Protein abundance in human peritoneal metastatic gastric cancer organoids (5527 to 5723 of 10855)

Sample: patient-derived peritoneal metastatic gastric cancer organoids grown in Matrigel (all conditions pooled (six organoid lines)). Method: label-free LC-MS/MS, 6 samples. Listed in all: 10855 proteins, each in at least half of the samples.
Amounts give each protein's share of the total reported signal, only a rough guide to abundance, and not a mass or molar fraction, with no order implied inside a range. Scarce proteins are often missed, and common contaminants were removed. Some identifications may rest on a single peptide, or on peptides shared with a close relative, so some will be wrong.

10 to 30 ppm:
ABCC2 (ATP-binding cassette sub-family C member 2); AGAP1 (Arf-GAP with GTPase, ANK repeat and PH domain-containing protein 1); ALG10 (Dol-P-Glc:Glc(2)Man(9)GlcNAc(2)-PP-Dol alpha-1,2-glucosyltransferase); ANKRD28 (Serine/threonine-protein phosphatase 6 regulatory ankyrin repeat subunit A); APOL1 (Apolipoprotein L1); ARHGAP19 (Rho GTPase-activating protein 19); ARHGEF12 (Rho guanine nucleotide exchange factor 12); ARHGEF18 (Rho guanine nucleotide exchange factor 18); ARRB2 (Beta-arrestin-2); ATE1 (Arginyl-tRNA--protein transferase 1); ATG4B (Cysteine protease ATG4B); ATP13A2 (Polyamine-transporting ATPase 13A2); BAG5 (BAG family molecular chaperone regulator 5); BAIAP2L2 (BAR/IMD domain-containing adapter protein 2-like 2); BICD2 (Protein bicaudal D homolog 2); BLOC1S1 (Biogenesis of lysosome-related organelles complex 1 subunit 1); C6orf120 (UPF0669 protein C6orf120); CABIN1 (Calcineurin-binding protein cabin-1); CAPS (Calcyphosin); CCDC12 (Coiled-coil domain-containing protein 12); CCDC126 (Coiled-coil domain-containing protein 126); CCDC144A (Coiled-coil domain-containing protein 144A); CCDC68 (Coiled-coil domain-containing protein 68); CDK16 (Cyclin-dependent kinase 16); CDKN2A; CFI (Complement factor I); CHAF1B (Chromatin assembly factor 1 subunit B); CHD7 (Chromodomain-helicase-DNA-binding protein 7); CHTF18 (Chromosome transmission fidelity protein 18 homolog).
CIAO2B (Cytosolic iron-sulfur assembly component 2B); CKB (Creatine kinase B-type); CKM (Creatine kinase M-type); CMTM6 (CKLF-like MARVEL transmembrane domain-containing protein 6); COQ3 (Ubiquinone biosynthesis O-methyltransferase, mitochondrial); COX11 (Cytochrome c oxidase assembly protein COX11, mitochondrial); CTTNBP2NL (CTTNBP2 N-terminal-like protein); CWC27 (Spliceosome-associated protein CWC27 homolog); DAAM1 (Disheveled-associated activator of morphogenesis 1); DCAF11 (DDB1- and CUL4-associated factor 11); DGLUCY (D-glutamate cyclase, mitochondrial); DHX35 (Probable ATP-dependent RNA helicase DHX35); DHX57 (Putative ATP-dependent RNA helicase DHX57); DNAH10 (Dynein axonemal heavy chain 10); DNAJC21 (DnaJ homolog subfamily C member 21); DNMBP (Dynamin-binding protein); DPH2 (2-(3-amino-3-carboxypropyl)histidine synthase subunit 2); DSCC1 (Sister chromatid cohesion protein DCC1); EGLN1 (Egl nine homolog 1); ELOF1 (Transcription elongation factor 1 homolog); ERC1 (ELKS/Rab6-interacting/CAST family member 1); FAM133B (Protein FAM133B); FAM13A (Protein FAM13A); FAM32A (Protein FAM32A); FBXL19 (F-box/LRR-repeat protein 19); FHAD1 (Forkhead-associated domain-containing protein 1); FLVCR1 (Choline/ethanolamine transporter FLVCR1); GATD1 (Glutamine amidotransferase-like class 1 domain-containing protein 1); GBP2 (Guanylate-binding protein 2).
GGA3 (ADP-ribosylation factor-binding protein GGA3); GINM1 (Glycoprotein integral membrane protein 1); GNPDA2 (Glucosamine-6-phosphate deaminase 2); GPALPP1 (GPALPP motifs-containing protein 1); GPR161 (G-protein coupled receptor 161); GPR89A/GPR89B (Golgi pH regulator A); GSTA5 (Glutathione S-transferase A5); GTF2H1 (General transcription factor IIH subunit 1); GTF2H3 (General transcription factor IIH subunit 3); HEATR5B (HEAT repeat-containing protein 5B); HECTD4 (Probable E3 ubiquitin-protein ligase HECTD4); HERC1 (Probable E3 ubiquitin-protein ligase HERC1); HERPUD1 (Homocysteine-responsive endoplasmic reticulum-resident ubiquitin-like domain member 1 protein); HS3ST1 (Heparan sulfate glucosamine 3-O-sulfotransferase 1); HSP90AB4P (Putative heat shock protein HSP 90-beta 4); IGF1R (Insulin-like growth factor 1 receptor); INPP4A (Inositol polyphosphate-4-phosphatase type I A); INPP5F (Phosphatidylinositide phosphatase SAC2); IRAK2 (Interleukin-1 receptor-associated kinase-like 2); IRF2BPL (Probable E3 ubiquitin-protein ligase IRF2BPL); ITGA1 (Integrin alpha-1); ITSN1 (Intersectin-1); KCNK6 (Potassium channel subfamily K member 6); KIF14 (Kinesin-like protein KIF14); KIN (DNA/RNA-binding protein KIN17); KIRREL3 (Kin of IRRE-like protein 3); LENG8 (Leukocyte receptor cluster member 8); LENG9 (Leukocyte receptor cluster member 9); LIG4 (DNA ligase 4).
LRRIQ3 (Leucine-rich repeat and IQ domain-containing protein 3); MAEA (E3 ubiquitin-protein transferase MAEA); MAPKAP1 (Target of rapamycin complex 2 subunit MAPKAP1); MARVELD3 (MARVEL domain-containing protein 3); MED18 (Mediator of RNA polymerase II transcription subunit 18); MED27 (Mediator of RNA polymerase II transcription subunit 27); MED6 (Mediator of RNA polymerase II transcription subunit 6); METTL17 (Ribosome assembly protein METTL17, mitochondrial); METTL2B (tRNA N(3)-cytidine methyltransferase METTL2B); METTL3 (N(6)-adenosine-methyltransferase catalytic subunit METTL3); METTL9 (Protein-L-histidine N-pros-methyltransferase); MLLT1 (Protein ENL); MMP28 (Matrix metalloproteinase-28); MSL1 (Male-specific lethal 1 homolog); MUL1 (Mitochondrial ubiquitin ligase activator of NFKB 1); MYO19 (Unconventional myosin-XIX); MYO7B (Unconventional myosin-VIIb); MYOM2 (Myomesin-2); NAPEPLD (N-acyl-phosphatidylethanolamine-hydrolyzing phospholipase D); NEMP1 (Nuclear envelope integral membrane protein 1); NFATC2IP (NFATC2-interacting protein); NFIA (Nuclear factor 1 A-type); NLRX1 (NLR family member X1); NOL8 (Nucleolar protein 8); NRDE2 (Nuclear exosome regulator NRDE2); NTN4 (Netrin-4); OGN (Mimecan); OLFM2 (Noelin-2); ORC4 (Origin recognition complex subunit 4).
P3H4 (Endoplasmic reticulum protein SC65); PCIF1 (mRNA (2'-O-methyladenosine-N(6)-)-methyltransferase); PHF3 (PHD finger protein 3); PHKA1 (Phosphorylase b kinase regulatory subunit alpha, skeletal muscle isoform); PIBF1 (Progesterone-induced-blocking factor 1); PIP5K1A (Phosphatidylinositol 4-phosphate 5-kinase type-1 alpha); PKN1 (Serine/threonine-protein kinase N1); PNPLA4 (Patatin-like phospholipase domain-containing protein 4); PNPLA8 (Calcium-independent phospholipase A2-gamma); POLG2 (DNA polymerase subunit gamma-2); POLR2D (DNA-directed RNA polymerase II subunit RPB4); POMT2 (Protein O-mannosyl-transferase 2); POP5 (Ribonuclease P/MRP protein subunit POP5); PRRC2B (Protein PRRC2B); PTCD2 (Pentatricopeptide repeat-containing protein 2, mitochondrial); PTPN3 (Tyrosine-protein phosphatase non-receptor type 3); PTPN9 (Tyrosine-protein phosphatase non-receptor type 9); PTPRK (Receptor-type tyrosine-protein phosphatase kappa); RAB11FIP5 (Rab11 family-interacting protein 5); RALBP1 (RalA-binding protein 1); RANBP10 (Ran-binding protein 10); RAP2A (Ras-related protein Rap-2a); RBMS2 (RNA-binding motif, single-stranded-interacting protein 2); REG4 (Regenerating islet-derived protein 4); RNGTT (mRNA-capping enzyme); RRM2B (Ribonucleoside-diphosphate reductase subunit M2 B); RSRC2 (Arginine/serine-rich coiled-coil protein 2); RWDD4 (RWD domain-containing protein 4); SARAF (Store-operated calcium entry-associated regulatory factor).
SAT2 (Thialysine N-epsilon-acetyltransferase); SCEL (Sciellin); SEL1L3 (Protein sel-1 homolog 3); SERPINE2 (Glia-derived nexin); SETD2 (Histone-lysine N-methyltransferase SETD2); SGO2 (Shugoshin 2); SGPP1 (Sphingosine-1-phosphate phosphatase 1); SHFL (Shiftless antiviral inhibitor of ribosomal frameshifting protein); SLC15A1 (Solute carrier family 15 member 1); SLC25A33 (Solute carrier family 25 member 33); SLC25A44 (Solute carrier family 25 member 44); SLC35C1 (GDP-fucose transporter 1); SLC5A1 (Sodium/glucose cotransporter 1); SMARCD1 (SWI/SNF-related matrix-associated actin-dependent regulator of chromatin subfamily D member 1); SMIM26 (Small integral membrane protein 26); SMURF1 (E3 ubiquitin-protein ligase SMURF1); SNUPN (Snurportin-1); SPPL2B (Signal peptide peptidase-like 2B); STAU2 (Double-stranded RNA-binding protein Staufen homolog 2); STK10 (Serine/threonine-protein kinase 10); STK25 (Serine/threonine-protein kinase 25); TBC1D17 (TBC1 domain family member 17); TBC1D5 (TBC1 domain family member 5); TCF25 (Ribosome quality control complex subunit TCF25); TDRKH (Tudor and KH domain-containing protein); TMEM120A (Transmembrane protein 120A); TMEM141 (Transmembrane protein 141); TMEM53 (Transmembrane protein 53); TMEM54 (Transmembrane protein 54).
TMUB2 (Transmembrane and ubiquitin-like domain-containing protein 2); TRADD (Tumor necrosis factor receptor type 1-associated DEATH domain protein); TRAF2 (TNF receptor-associated factor 2); TRAPPC10 (Trafficking protein particle complex subunit 10); TRAPPC11 (Trafficking protein particle complex subunit 11); TRAPPC2/TRAPPC2B (Trafficking protein particle complex subunit 2); TRIM33 (E3 ubiquitin-protein ligase TRIM33); TRUB1 (Pseudouridylate synthase TRUB1); TSKU (Tsukushi); TSSC4 (U5 small nuclear ribonucleoprotein TSSC4); TTC19 (Tetratricopeptide repeat protein 19, mitochondrial); UBN2 (Ubinuclein-2); UBXN6 (UBX domain-containing protein 6); UHRF2 (E3 ubiquitin-protein ligase UHRF2); USP33 (Ubiquitin carboxyl-terminal hydrolase 33); VANGL1 (Vang-like protein 1); VWA5A (von Willebrand factor A domain-containing protein 5A); WWP2 (NEDD4-like E3 ubiquitin-protein ligase WWP2); ZBTB7B (Zinc finger and BTB domain-containing protein 7B); ZCCHC9 (Zinc finger CCHC domain-containing protein 9); ZFP91 (E3 ubiquitin-protein ligase ZFP91); ZNF148 (Zinc finger protein 148); ZNF827 (Zinc finger protein 827).